# Chlorocebus sabaeus GOLGA4 – Golgin A4 [A0A0D9RNW4]

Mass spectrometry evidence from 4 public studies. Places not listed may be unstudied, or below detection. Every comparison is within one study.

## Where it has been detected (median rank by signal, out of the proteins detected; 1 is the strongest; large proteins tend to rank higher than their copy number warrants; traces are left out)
Vero E6 cells: rank 1200 of 5100 (2 studies, 660 to 1800)
Vero E6 cells (Chlorocebus sabaeus with Severe acute respiratory syndrome coronavirus 2): rank 1800 of 4400 (3 studies, 600 to 2900)
COS-7 cells: rank 3400 of 7900 (1 study)